CHLRE_06g273050v5 (Uncharacterized protein) in Chlamydomonas reinhardtii

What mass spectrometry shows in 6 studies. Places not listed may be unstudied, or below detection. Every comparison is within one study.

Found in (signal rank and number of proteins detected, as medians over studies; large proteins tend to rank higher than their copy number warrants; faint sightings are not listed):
  cultured cells — #2300 of 5300 (5 studies, 1500 to 3300)

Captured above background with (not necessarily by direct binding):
  uL5c-HA pull-down vs untagged control, both at 25 °C [anti-HA pull-downs of plastid ribosomes (uL5c-HA) from Chlamydomonas reinhardtii CC-1690 cells vs anti-HA pull-downs from Chlamydomonas reinhardtii CC-1690 cells without HA-tagged protein]: quantified only in L5-HA 25C (n=3)
  uL5c-HA pull-down vs untagged control, both after 15 min at 40 °C [anti-HA pull-downs of plastid ribosomes (uL5c-HA) from Chlamydomonas reinhardtii CC-1690 cells vs anti-HA pull-downs from Chlamydomonas reinhardtii CC-1690 cells without HA-tagged protein]: quantified only in L5-HA 15 min heat (n=3)
  uL5c-HA pull-down vs untagged control, both after 180 min at 40 °C [anti-HA pull-downs of plastid ribosomes (uL5c-HA) from Chlamydomonas reinhardtii CC-1690 cells vs anti-HA pull-downs from Chlamydomonas reinhardtii CC-1690 cells without HA-tagged protein]: quantified only in L5-HA 180 min heat (n=3)